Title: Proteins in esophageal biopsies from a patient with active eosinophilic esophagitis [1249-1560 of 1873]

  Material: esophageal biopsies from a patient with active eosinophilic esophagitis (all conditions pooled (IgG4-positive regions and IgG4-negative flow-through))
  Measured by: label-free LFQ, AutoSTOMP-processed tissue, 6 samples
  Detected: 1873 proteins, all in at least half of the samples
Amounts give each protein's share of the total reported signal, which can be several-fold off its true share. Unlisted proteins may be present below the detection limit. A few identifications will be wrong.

Gene name	Protein id	Amount (ppm)	Detected in
TPRG1	Q6ZUI0	40	6/6
HNRNPL	P14866	40	6/6
ATP13A1	Q9HD20	40	5/6
TJP1	Q07157	40	6/6
PEX11B	O96011	39	6/6
POFUT1	Q9H488	39	3/6
TTYH3	Q9C0H2	39	3/6
RAB5A	P20339	39	6/6
FDFT1	P37268	39	3/6
HSPA2	P54652	39	6/6
OCIAD1	Q9NX40	39	6/6
TOMM22	Q9NS69	39	6/6
IPO4	Q8TEX9	39	4/6
ACP3	P15309	39	4/6
GORASP2	Q9H8Y8	39	3/6
EIF3D	O15371	39	6/6
WDR77	Q9BQA1	38	3/6
ALG2	Q9H553	38	4/6
PAFAH1B1	P43034	38	4/6
AKAP12	Q02952	38	3/6
PTPN1	P18031	38	6/6
MAT2A	P31153	38	3/6
C1QBP	Q07021	38	4/6
NAA15	Q9BXJ9	38	3/6
CYP4F11/CYP4F3/CYP4F2	Q9HBI6	38	5/6
SNRPN/SNRPB	P63162	38	6/6
ARMT1	Q9H993	38	3/6
CYB5B	O43169	38	3/6
NOP58	Q9Y2X3	38	6/6
PTPA	Q15257	38	3/6
ETFA	P13804	38	5/6
PRKAG1	P54619	38	5/6
NUP160	Q12769	38	4/6
CPNE1	Q99829	38	5/6
NHLRC3	Q5JS37	37	3/6
RPL38	P63173	37	6/6
BCCIP	Q9P287	37	3/6
AFG3L2	Q9Y4W6	37	4/6
TMPRSS11A	Q6ZMR5	37	6/6
SEC24D	O94855	37	3/6
PSMA6	P60900	37	6/6
SPINK5	Q9NQ38	37	6/6
SLC17A5	Q9NRA2	37	3/6
EIF4A2	Q14240	36	3/6
SPCS1	Q9Y6A9	36	4/6
ABHD12	Q8N2K0	36	3/6
ALDH4A1	P30038	36	5/6
BASP1	P80723	36	3/6
CCAR2	Q8N163	36	4/6
DTX3L	Q8TDB6	36	5/6
PSMB5	P28074	36	5/6
EXOC4	Q96A65	36	4/6
AAK1	Q2M2I8	36	3/6
NAE1	Q13564	36	3/6
TMEM245	Q9H330	36	3/6
H1-0	P07305	36	6/6
ACP2	P11117	36	3/6
NDUFV2	P19404	35	4/6
CAPZB	P47756	35	5/6
MAPK3	P27361	35	3/6
COL17A1	Q9UMD9	35	6/6
LONP1	P36776	35	5/6
MPP7	Q5T2T1	35	6/6
BZW1	Q7L1Q6	35	6/6
DLST	P36957	35	6/6
PITRM1	Q5JRX3	35	4/6
TPT1	P13693	35	4/6
NT5C2	P49902	35	5/6
PSMC6	P62333	35	4/6
QSOX1	O00391	35	3/6
HDAC1	Q13547	35	4/6
KDELR2	P33947	35	6/6
KLK12	Q9UKR0	35	4/6
EDC3	Q96F86	35	3/6
DPP3	Q9NY33	34	3/6
PSMC2	P35998	34	5/6
RANBP2	P49792	34	6/6
CTPS1	P17812	34	3/6
RFTN1	Q14699	34	3/6
CERS3	Q8IU89	34	5/6
PTCD3	Q96EY7	34	4/6
AIMP2	Q13155	34	6/6
GSDME	O60443	34	3/6
RPL35A	P18077	34	5/6
ATP6AP1	Q15904	34	3/6
TSG101	Q99816	34	4/6
SLC25A4	P12235	34	6/6
FAM120A	Q9NZB2	34	4/6
FKBP8	Q14318	34	6/6
CMAS	Q8NFW8	34	5/6
SARS1	P49591	33	4/6
NPM1	P06748	33	5/6
CTSL	P07711	33	3/6
PRPS1/PRPS2/PRPS1L1	P60891	33	4/6
SLC7A5	Q01650	33	6/6
HNRNPH2	P55795	33	5/6
FABP3	P05413	33	3/6
NUP107	P57740	33	4/6
SIGMAR1	Q99720	33	3/6
SEC23B	Q15437	33	6/6
NECTIN1	Q15223	33	6/6
GALNT7	Q86SF2	33	5/6
MARCHF5	Q9NX47	33	4/6
HSPBP1	Q9NZL4	33	3/6
GBF1	Q92538	33	3/6
RAB34	Q9BZG1	33	3/6
STK24/STK25	Q9Y6E0	32	5/6
NUP93	Q8N1F7	32	6/6
CLCA2	Q9UQC9	32	4/6
VPS33A	Q96AX1	32	3/6
MYO1B	O43795	32	4/6
ME1	P48163	32	3/6
GOLGB1	Q14789	32	6/6
MTDH	Q86UE4	32	5/6
CAD	P27708	32	5/6
GSPT1	P15170	32	4/6
DYNC1LI1	Q9Y6G9	32	3/6
MYBBP1A	Q9BQG0	32	3/6
PIGU	Q9H490	32	3/6
ADK	P55263	32	3/6
PTPN23	Q9H3S7	31	3/6
NONO	Q15233	31	6/6
GFPT1	Q06210	31	4/6
ZDHHC13	Q8IUH4	31	6/6
GNA13	Q14344	31	6/6
DARS2	Q6PI48	31	4/6
ASS1	P00966	31	6/6
H2AC6/H2AC25/H2AC4	Q93077	31	5/6
SUGT1	Q9Y2Z0	31	3/6
EIF2A	Q9BY44	31	6/6
VMP1	Q96GC9	31	6/6
AGPS	O00116	31	3/6
TRAP1	Q12931	31	6/6
TPM4	P67936	31	6/6
STX12	Q86Y82	31	5/6
PLD3	Q8IV08	31	3/6
CDK5RAP3	Q96JB5	31	6/6
TNKS1BP1	Q9C0C2	31	6/6
MGLL	Q99685	30	5/6
ERBIN	Q96RT1	30	4/6
HIBCH	Q6NVY1	30	3/6
NDUFS7	O75251	30	6/6
LAMB2	P55268	30	5/6
CASK	O14936	30	4/6
FBLN1	P23142	30	3/6
ANKRD13A	Q8IZ07	30	3/6
BLMH	Q13867	30	5/6
EIF2S1	P05198	30	4/6
VPS53	Q5VIR6	30	4/6
L1CAM	P32004	30	3/6
XPO7	Q9UIA9	30	3/6
TPBG	Q13641	30	3/6
HNRNPA0	Q13151	30	6/6
RRAGC/RRAGD	Q9HB90	30	3/6
DDX17	Q92841	30	6/6
NUDT21	O43809	30	5/6
TSPAN6	O43657	30	5/6
ABLIM1	O14639	30	6/6
TM7SF2	O76062	30	6/6
EFTUD2	Q15029	30	4/6
ECI1	P42126	29	3/6
DAD1	P61803	29	5/6
PDHB	P11177	29	5/6
CEMIP	Q8WUJ3	29	3/6
ATIC	P31939	29	3/6
KRTAP13-1	Q8IUC0	29	4/6
MTCH1	Q9NZJ7	29	6/6
ARL3	P36405	29	3/6
PSMD5	Q16401	29	5/6
EIF2B4	Q9UI10	29	3/6
PGRMC2	O15173	28	5/6
TBL2	Q9Y4P3	28	4/6
TSN	Q15631	28	3/6
DSG2	Q14126	28	6/6
AP2S1	P53680	28	4/6
EXOC5	O00471	28	4/6
SF3B3	Q15393	28	4/6
FHL2	Q14192	28	3/6
TMOD3	Q9NYL9	28	4/6
ATXN10	Q9UBB4	28	3/6
SPAG9	O60271	28	3/6
SKIC3	Q6PGP7	28	3/6
SH2D4A	Q9H788	28	4/6
IDH3A	P50213	28	4/6
CPOX	P36551	28	3/6
PELP1	Q8IZL8	28	3/6
PSMA7/PSMA8	O14818	28	6/6
MX1	P20591	27	5/6
TBRG4	Q969Z0	27	5/6
PLAA	Q9Y263	27	4/6
SYVN1	Q86TM6	27	3/6
GAA	P10253	27	3/6
HTATIP2	Q9BUP3	27	6/6
PPP3CA/PPP3CB	Q08209	27	3/6
P3H4	Q92791	27	3/6
PIGT	Q969N2	27	6/6
ANO10	Q9NW15	27	4/6
CDK4	P11802	27	5/6
TAX1BP1	Q86VP1	27	3/6
DPYSL3	Q14195	27	3/6
PAFAH1B3	Q15102	26	3/6
RPLP2	P05387	26	3/6
WIPI1	Q5MNZ9	26	3/6
DYNC1I2	Q13409	26	3/6
PLBD2	Q8NHP8	26	3/6
COPZ1	P61923	26	6/6
BCAP29	Q9UHQ4	26	6/6
EEF1B2	P24534	26	5/6
FUT2	Q10981	26	5/6
ITPRIP	Q8IWB1	26	4/6
TRIM16/TRIM16L	O95361	26	6/6
RAB3GAP1	Q15042	26	3/6
LASP1	Q14847	26	4/6
SLC30A7	Q8NEW0	26	3/6
KRTAP13-2	Q52LG2	26	3/6
ARHGEF2	Q92974	26	3/6
SEC62	Q99442	26	4/6
EPDR1	Q9UM22	26	3/6
PTGFRN	Q9P2B2	26	5/6
GRN	P28799	26	3/6
ECH1	Q13011	26	6/6
EIF3K	Q9UBQ5	26	3/6
ACBD3	Q9H3P7	25	3/6
ALAD	P13716	25	3/6
RETREG2	Q8NC44	25	3/6
NARS1	O43776	25	5/6
CAPG	P40121	25	6/6
ACOX3	O15254	25	4/6
UBE2D3	P61077	25	3/6
DST	Q03001	25	3/6
DDX21	Q9NR30	25	3/6
ERGIC2	Q96RQ1	25	3/6
SUCLG2	Q96I99	25	4/6
SLC30A1	Q9Y6M5	25	3/6
RHOT2	Q8IXI1	25	5/6
STAT5B/STAT5A	P51692	25	3/6
EPHA2	P29317	25	4/6
GNG12	Q9UBI6	24	4/6
LRRC8A	Q8IWT6	24	3/6
ERP29	P30040	24	3/6
SNX9	Q9Y5X1	24	5/6
SEPTIN11/SEPTIN6	Q9NVA2	24	3/6
WLS	Q5T9L3	24	4/6
CRTAP	O75718	24	3/6
TOR1AIP1	Q5JTV8	24	6/6
MEAK7	Q6P9B6	24	3/6
IGHM	P01871	24	3/6
SPINT1	O43278	24	5/6
EXOC1	Q9NV70	24	5/6
MRPL38	Q96DV4	24	5/6
CAPN5	O15484	24	4/6
TBCD	Q9BTW9	24	3/6
DAB2	P98082	24	3/6
RAB8A	P61006	24	6/6
PPP1R13L	Q8WUF5	24	5/6
ARMCX3	Q9UH62	24	3/6
ADAM10	O14672	24	4/6
PPP6C	O00743	23	3/6
APOL2	Q9BQE5	23	4/6
SYNGR2	O43760	23	4/6
FBN2	P35556	23	3/6
MBOAT2	Q6ZWT7	23	6/6
TMEM41A	Q96HV5	23	4/6
COMTD1	Q86VU5	23	5/6
SCRIB	Q14160	23	6/6
YARS1	P54577	23	3/6
PSME1	Q06323	23	3/6
NCCRP1	Q6ZVX7	23	6/6
STRAP	Q9Y3F4	23	5/6
VPS26B	Q4G0F5	23	3/6
TOR1AIP2	Q8NFQ8	23	5/6
RAB35	Q15286	23	5/6
TMED4	Q7Z7H5	23	4/6
RNPEP	Q9H4A4	23	3/6
MAP4K4	O95819	23	5/6
EXOC2	Q96KP1	23	4/6
MCTS1/MCTS2	Q9ULC4	22	3/6
AIFM1	O95831	22	6/6
RANGAP1	P46060	22	3/6
SSRP1	Q08945	22	4/6
TNPO2	O14787	22	3/6
CYP7B1	O75881	22	3/6
SUMF2	Q8NBJ7	22	3/6
TNC	P24821	22	6/6
DOCK7	Q96N67	22	3/6
TFG	Q92734	22	3/6
CAV2	P51636	22	4/6
TBC1D15	Q8TC07	22	3/6
IL6ST	P40189	22	3/6
LTN1	O94822	22	3/6
CD46	P15529	22	3/6
CHD4	Q14839	22	4/6
HLA-DRA/HLA-DQA2	P01903	22	5/6
MFSD5	Q6N075	22	3/6
PML	P29590	22	4/6
TMEM106B	Q9NUM4	21	3/6
DBNL	Q9UJU6	21	6/6
KHDRBS1	Q07666	21	6/6
ST13P4/ST13/ST13P5	Q8IZP2	21	3/6
TUBG2/TUBG1	Q9NRH3	21	3/6
PPP5C	P53041	21	3/6
ITGA3	P26006	21	3/6
CUL2	Q13617	21	3/6
ESRP1	Q6NXG1	21	6/6
SH3GLB2	Q9NR46	21	4/6
CRELD2	Q6UXH1	21	3/6
TWF1	Q12792	21	4/6
FAS	P25445	21	3/6
RDX	P35241	21	3/6
VPS11	Q9H270	21	3/6
PALLD	Q8WX93	20	3/6
COX6C	P09669	20	3/6